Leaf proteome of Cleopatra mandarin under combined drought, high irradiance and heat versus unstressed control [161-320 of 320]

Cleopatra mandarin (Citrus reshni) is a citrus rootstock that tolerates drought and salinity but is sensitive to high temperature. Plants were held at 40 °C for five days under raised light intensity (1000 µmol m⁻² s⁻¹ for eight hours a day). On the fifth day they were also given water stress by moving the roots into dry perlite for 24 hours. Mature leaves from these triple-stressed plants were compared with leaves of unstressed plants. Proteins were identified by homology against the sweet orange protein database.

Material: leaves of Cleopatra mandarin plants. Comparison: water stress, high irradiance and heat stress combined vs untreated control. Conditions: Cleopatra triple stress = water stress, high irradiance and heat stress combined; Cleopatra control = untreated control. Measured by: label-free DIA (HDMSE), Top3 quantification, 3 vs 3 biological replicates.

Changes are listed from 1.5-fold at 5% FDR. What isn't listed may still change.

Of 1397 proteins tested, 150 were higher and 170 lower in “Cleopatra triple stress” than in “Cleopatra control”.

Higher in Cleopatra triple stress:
Gene or accession,Protein name,Factor,Consistent replicates
XP_006493693.1,uncharacterized protein LOC102610669 isoform X2,2.5×,3/3
XP_015382558.1,"Universal stress protein phos32, partial",2.5×,3/3
XP_006473673.1,Endoplasmin homolog,2.3×,3/3
XP_006476999.1,Adenylate kinase 4,2.3×,3/3
XP_006488847.1,Universal stress protein phos32,2.3×,3/3
XP_006490121.1,Acidic endochitinase-like,2.3×,3/3
XP_006478057.1,protein BOBBER 1,2.2×,3/3
XP_006485059.1,Calnexin homolog,2.2×,3/3
XP_006493620.1,Protein dj-1 homolog b-like,2.2×,3/3
XP_006474997.1,"Grpe protein homolog 2, mitochondrial isoform x3",2.2×,3/3
XP_006492896.1,Ankyrin repeat domain-containing protein 2b-like,2.2×,3/3
XP_006465381.1,"Monothiol glutaredoxin-s15, mitochondrial",2.2×,3/3
XP_006469979.1,"Prohibitin-3, mitochondrial",2.2×,3/3
XP_024958000.1,60S ribosomal protein L30,2.2×,3/3
XP_006465645.1,NADH dehydrogenase ubiquinone 1 alpha subcomplex subunit 2-like,2.2×,3/3
XP_006473157.1,uncharacterized protein OsI_027940-like,2.1×,3/3
XP_006475658.1,Peroxiredoxin-2,2.1×,3/3
XP_015381136.1,"Low quality protein, heat shock 70 kda protein",2.1×,3/3
XP_024953162.1,36.4 kda proline-rich protein,2.1×,3/3
XP_006492841.1,Activator of 90 kda heat shock protein atpase homolog,2.1×,3/3
NP_001276072.1,Uncharacterized protein loc102629088,2.1×,3/3
XP_006468711.1,Universal stress protein a-like protein,2×,3/3
XP_006470502.1,Cysteine proteinase inhibitor-like,2×,3/3
XP_024953660.1,Gdsl esterase/lipase at5g55050,2×,3/3
XP_006466480.1,uncharacterized protein LOC102609334 isoform X1,2×,3/3
XP_006483898.1,Ubiquitin-40s ribosomal protein s27a,2×,3/3
XP_024958521.1,Bifunctional bis(5'-adenosyl)-triphosphatase/adenylylsulfatase fhit-like,2×,3/3
XP_006469141.1,Isoflavone reductase homolog pcber-like,2×,3/3
XP_015389806.1,"Glucan endo-1,3-beta-glucosidase-like",2×,3/3
XP_006470517.1,"10 kDa chaperonin, mitochondrial-like",2×,3/3
XP_006464381.1,"10 kda chaperonin 2, chloroplastic",2×,3/3
XP_006477112.1,Rgg repeats nuclear rna binding protein a isoform x1,1.9×,3/3
XP_006490787.1,Aldose 1-epimerase isoform x1,1.9×,3/3
XP_006489008.1,Major allergen pru ar 1,1.9×,3/3
XP_006475811.1,Nadh-cytochrome b5 reductase-like protein,1.9×,3/3
XP_006492275.1,Eukaryotic translation initiation factor 3 subunit i,1.9×,3/3
XP_015388541.1,Auxin-induced protein pcnt115-like isoform x1,1.9×,3/3
XP_006487489.1,Auxin-induced protein pcnt115,1.9×,3/3
XP_006484274.1,"Heat shock protein 90-5, chloroplastic",1.9×,3/3
XP_006477263.1,Fam10 family protein at4g22670,1.9×,3/3
XP_006482106.1,Tho complex subunit 4d isoform x1,1.9×,3/3
XP_015381228.1,"Low quality protein, protein dj-1 homolog b-like",1.9×,3/3
XP_006484457.1,Ubiquitin receptor rad23d-like,1.8×,3/3
XP_006487732.1,Peptidyl-prolyl cis-trans isomerase cyp19-3,1.8×,3/3
XP_006467833.1,Clathrin light chain 1-like,1.8×,3/3
XP_006477942.1,"persulfide dioxygenase ETHE1 homolog, mitochondrial",1.8×,3/3
XP_006484806.1,Peptidyl-prolyl cis-trans isomerase fkbp62,1.8×,3/3
XP_006480003.1,Sucrose synthase 2,1.7×,3/3
XP_006479149.1,5-methyltetrahydropteroyltriglutamate--homocysteine methyltransferase 1-like,1.7×,3/3
XP_006469144.1,Universal stress protein phos34,1.7×,3/3
XP_006492256.1,uncharacterized protein LOC102631122,1.7×,3/3
XP_006471887.1,"Upf0603 protein at1g54780, chloroplastic isoform x1",1.7×,3/3
XP_006469561.1,glycine-rich protein-like,1.7×,3/3
XP_006464229.1,Annexin d2,1.7×,3/3
XP_006472526.1,Glutathione transferase gst 23-like,1.7×,3/3
XP_006465900.1,Aldehyde dehydrogenase family 7 member b4,1.7×,3/3
XP_006466930.1,peptidyl-prolyl cis-trans isomerase Pin1,1.7×,3/3
XP_006492150.1,"Chaperonin cpn60-2, mitochondrial",1.6×,3/3
XP_006474693.1,"20 kda chaperonin, chloroplastic",1.6×,3/3
XP_006475782.1,Gtp-binding nuclear protein ran1b,1.6×,3/3
XP_006487774.1,Flowering locus k homology domain isoform x1,1.6×,3/3
XP_006489870.1,S-formylglutathione hydrolase,1.6×,3/3
XP_006465340.1,Phospholipase d alpha isoform x1,1.6×,3/3
XP_006469658.1,Uncharacterized protein loc102627224,1.6×,3/3
XP_024952734.1,Probable aldo-keto reductase 1 isoform x1,1.6×,3/3
XP_006467879.1,Quinone oxidoreductase pig3,1.6×,3/3
XP_006472800.1,"Probable l-ascorbate peroxidase 6, chloroplastic/mitochondrial isoform x1",1.6×,3/3
XP_006492392.2,Uncharacterized protein loc102621537,1.6×,3/3
XP_006480857.1,"Ribulose bisphosphate carboxylase/oxygenase activase 2, chloroplastic",1.6×,3/3
XP_006489799.1,"3-ketoacyl-coa thiolase 2, peroxisomal",1.5×,3/3
XP_006486398.1,"Ribulose bisphosphate carboxylase/oxygenase activase, chloroplastic isoform x2",1.5×,3/3
XP_006475476.1,"Nucleosome assembly protein 1,3 isoform x2",1.5×,3/3

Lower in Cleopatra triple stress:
Gene or accession,Description,Factor,Consistent replicates
XP_006493666.2,Dna damage-repair/toleration protein drt100-like,2.7×,3/3
XP_006494826.1,"D-3-phosphoglycerate dehydrogenase 2, chloroplastic-like",2.7×,3/3
XP_006472233.1,Uncharacterized protein loc102631030,2.6×,3/3
XP_006489069.1,translationally-controlled tumor protein homolog,2.6×,3/3
XP_006466136.1,"3-oxoacyl-acyl-carrier-protein synthase II, chloroplastic-like",2.6×,3/3
XP_006474917.1,"30s ribosomal protein s10, chloroplastic",2.6×,3/3
XP_024956321.1,caffeic acid 3-O-methyltransferase-like,2.5×,3/3
XP_006486757.1,subtilisin-like protease SBT1.6,2.5×,2/2
XP_024958666.1,S-adenosylmethionine synthase,2.5×,3/3
XP_006474686.1,"3-oxoacyl-acyl-carrier-protein synthase II, chloroplastic-like",2.5×,3/3
XP_006487045.1,Caffeoyl-coa o-methyltransferase,2.5×,3/3
XP_006479363.1,"Protein tic 62, chloroplastic-like isoform x1",2.5×,3/3
XP_006464717.1,"Protochlorophyllide reductase, chloroplastic",2.4×,3/3
XP_006465718.1,Gdsl esterase/lipase apg-like,2.4×,3/3
XP_006469385.1,Glyoxylate/succinic semialdehyde reductase 1 isoform x1,2.4×,3/3
psbC,Photosystem II CP43 reaction center protein,2.4×,3/3
XP_006492570.1,"Stromal 70 kda heat shock-related protein, chloroplastic",2.4×,3/3
XP_006484530.1,"Porphobilinogen deaminase, chloroplastic",2.3×,3/3
XP_024950574.1,Berberine bridge enzyme-like 21,2.3×,3/3
XP_006470731.1,Serine--glyoxylate aminotransferase,2.3×,3/3
XP_006488972.1,"Ketol-acid reductoisomerase, chloroplastic",2.3×,3/3
XP_006466290.1,"Protein curvature thylakoid 1d, chloroplastic isoform x2",2.2×,3/3
XP_006486988.1,Uncharacterized protein loc102627881,2.1×,3/3
XP_006473584.1,Cysteine proteinase 15a-like,2.1×,3/3
XP_006487727.1,"rubisco accumulation factor 1.1, chloroplastic",2.1×,3/3
XP_006469451.1,Fasciclin-like arabinogalactan protein 2,2.1×,3/3
XP_006486751.1,L-ascorbate peroxidase 3,2.1×,3/3
XP_006467448.1,peroxisomal (S)-2-hydroxy-acid oxidase-like isoform X1,2.1×,3/3
XP_006474966.1,Glycerophosphodiester phosphodiesterase gdpdl3,2.1×,3/3
XP_024952331.1,"Low quality protein, uncharacterized protein loc102608211",2.1×,3/3
XP_006472794.1,"Delta-aminolevulinic acid dehydratase, chloroplastic",2.1×,3/3
psbB,Photosystem II CP47 reaction center protein,2×,3/3
XP_006466354.1,40s ribosomal protein s3-3,2×,3/3
XP_006478298.1,"Chlorophyll a-b binding protein cp26, chloroplastic",2×,3/3
XP_006483938.1,Glutamate--glyoxylate aminotransferase 2,2×,3/3
XP_006470179.1,expansin-like B1,2×,3/3
XP_015385397.1,"Pgr5-like protein 1a, chloroplastic isoform x1",2×,3/3
psbA,Photosystem II protein D1,2×,3/3
XP_006466732.1,Probable xaa-pro aminopeptidase p isoform x1,2×,3/3
XP_006474557.1,Probable pectinesterase/pectinesterase inhibitor 12,2×,3/3
THI1,"Thiamine thiazole synthase, chloroplastic",2×,3/3
XP_006478246.1,Uncharacterized protein loc102619889 isoform x1,2×,3/3
XP_006465262.1,shikimate O-hydroxycinnamoyltransferase-like,2×,3/3
XP_006465389.2,"Cytochrome c1-2, heme protein, mitochondrial-like",1.9×,3/3
XP_006477256.1,"Elongation factor g-2, chloroplastic",1.9×,3/3
XP_006471634.1,Pectin acetylesterase 8,1.9×,3/3
XP_006478435.1,Probable lrr receptor-like serine/threonine-protein kinase at4g36180,1.9×,3/3
XP_006468892.1,Probable alpha-mannosidase at5g13980 isoform x2,1.9×,3/3
XP_006470286.1,Glutaredoxin-like,1.9×,3/3
XP_006465434.1,"D-glycerate 3-kinase, chloroplastic",1.9×,3/3
XP_006490909.1,"Transketolase, chloroplastic",1.9×,3/3
XP_006467989.1,"Thiamine thiazole synthase 2, chloroplastic",1.9×,3/3
XP_006480695.1,"Phosphoglycolate phosphatase 1b, chloroplastic",1.9×,3/3
atpE,"ATP synthase epsilon chain, chloroplastic",1.9×,3/3
XP_006486648.1,expansin-like A1,1.8×,3/3
XP_006475531.1,12-oxophytodienoate reductase 3,1.8×,3/3
petB,Cytochrome b6,1.8×,3/3
XP_006473275.1,Cysteine proteinase rd21a,1.8×,3/3
XP_006467433.1,"Atp synthase gamma chain, chloroplastic",1.8×,3/3
XP_006471673.1,"Gdp-mannose 3,5-epimerase 1",1.8×,3/3
XP_006475148.1,uncharacterized protein LOC102609098,1.8×,3/3
XP_006488528.1,Peptidyl-prolyl cis-trans isomerase cyp20-1,1.8×,3/3
XP_024949407.1,60s ribosomal protein l30,1.8×,3/3
XP_006482038.2,"Psbp domain-containing protein 6, chloroplastic",1.8×,3/3
XP_006476540.1,Puromycin-sensitive aminopeptidase isoform x2,1.7×,3/3
XP_006482555.1,Aldose 1-epimerase-like,1.7×,3/3
XP_006473536.1,"50s ribosomal protein l31, chloroplastic",1.7×,3/3
XP_006464262.1,Bifunctional aspartate aminotransferase and glutamate/aspartate-prephenate aminotransferase isoform x2,1.7×,3/3
XP_006477269.1,primary amine oxidase-like,1.7×,3/3
XP_006486375.1,"Sedoheptulose-1,7-bisphosphatase, chloroplastic",1.7×,3/3
NP_001275854.1,"Glucose-1-phosphate adenylyltransferase small subunit 2, chloroplastic-like",1.7×,3/3
XP_006465903.1,Subtilisin-like protease sbt1.4,1.7×,3/3
atpA,"ATP synthase subunit alpha, chloroplastic",1.7×,3/3
XP_024953051.1,"Nudix hydrolase 20, chloroplastic-like isoform x2",1.7×,3/3
XP_006479489.1,"Succinate--coa ligase adp-forming subunit beta, mitochondrial",1.7×,3/3
XP_006472325.1,lecithin-cholesterol acyltransferase-like 1,1.7×,3/3
XP_006481267.1,"2,3-bisphosphoglycerate-independent phosphoglycerate mutase",1.6×,3/3
XP_006476920.1,"28 kda ribonucleoprotein, chloroplastic-like",1.6×,3/3
XP_006486329.1,"Chlorophyll a-b binding protein cp29.3, chloroplastic",1.6×,3/3
XP_006486727.1,Glycerate dehydrogenase,1.6×,3/3
atpB,"ATP synthase subunit beta, chloroplastic",1.6×,3/3
XP_006484542.1,"Photosystem ii stability/assembly factor hcf136, chloroplastic isoform x1",1.6×,3/3
XP_006477967.1,(s)-2-hydroxy-acid oxidase glo1,1.6×,3/3
XP_015383106.1,"Glyceraldehyde-3-phosphate dehydrogenase, cytosolic-like",1.6×,3/3
XP_006473831.1,"Glyceraldehyde-3-phosphate dehydrogenase gapb, chloroplastic",1.6×,3/3
rps19,Small ribosomal subunit protein uS19c,1.6×,3/3
XP_006486064.1,40s ribosomal protein s15a-1,1.6×,3/3
XP_006479844.1,Peroxidase 3,1.5×,3/3